Title: Heat stress transcription factor A-1a (HSFA1A) in Arabidopsis thaliana

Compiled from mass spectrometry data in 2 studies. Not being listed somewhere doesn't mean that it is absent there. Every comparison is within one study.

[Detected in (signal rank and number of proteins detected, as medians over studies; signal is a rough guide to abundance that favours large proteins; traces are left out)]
  seedling; #3800 of 5800 (1 study)

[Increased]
  Arabidopsis thaliana plants; carbon starvation vs control with carbon, in atg5 knockout: 1.8-fold (n=4)

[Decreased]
  Arabidopsis thaliana plants; carbon starvation vs control with carbon, in atg8 nine-gene mutant: quantified only in atg8 control (n=4)